# Spent medium of human BT-474 breast cancer cells treated with 0.1 µM rotenone

Rotenone, a natural isoflavonoid, blocks electron transfer from NADH at mitochondrial complex I. BT-474 human breast carcinoma cells in RPMI-1640 with dialysed serum were exposed to 0.1 µM rotenone or the DMSO vehicle for 24 h before the medium was collected for targeted metabolite analysis.

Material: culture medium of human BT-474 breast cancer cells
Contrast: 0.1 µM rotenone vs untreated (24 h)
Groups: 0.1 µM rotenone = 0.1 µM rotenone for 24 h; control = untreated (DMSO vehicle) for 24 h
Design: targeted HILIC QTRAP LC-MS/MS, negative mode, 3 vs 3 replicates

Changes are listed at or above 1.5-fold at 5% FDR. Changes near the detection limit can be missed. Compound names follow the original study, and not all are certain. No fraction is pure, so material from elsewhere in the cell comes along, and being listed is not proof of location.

Of 74 compounds tested, 4 were higher and 3 lower in “0.1 µM rotenone” than in “control”.

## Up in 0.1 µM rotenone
{"compound": "Lactic acid", "factor": "3.4×"}
{"compound": "Taurine", "factor": "2.2×"}
{"compound": "Acetic acid", "factor": "2.1×"}
{"compound": "Malic acid", "factor": "1.6×"}

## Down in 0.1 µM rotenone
{"metabolite": "Glucose", "factor": "2.2×"}
{"metabolite": "2-Oxoglutaric acid", "factor": "2×"}
{"metabolite": "Uric acid", "factor": "1.8×"}

Cells release more lactate and take up more glucose, the classic response to loss of oxidative phosphorylation. Taurine and acetate are higher and 2-oxoglutarate lower in the treated medium.